Lactamase_B domain-containing protein (G1U5N5), Oryctolagus cuniculus

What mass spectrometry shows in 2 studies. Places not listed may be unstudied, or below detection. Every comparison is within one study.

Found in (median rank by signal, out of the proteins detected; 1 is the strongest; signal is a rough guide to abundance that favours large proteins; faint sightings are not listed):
- liver | #650 of 1100 (1 study)
- liver (Oryctolagus cuniculus with Rabbit haemorrhagic disease virus) | #690 of 1200 (1 study)
- heart left ventricle | #1400 of 4300 (1 study)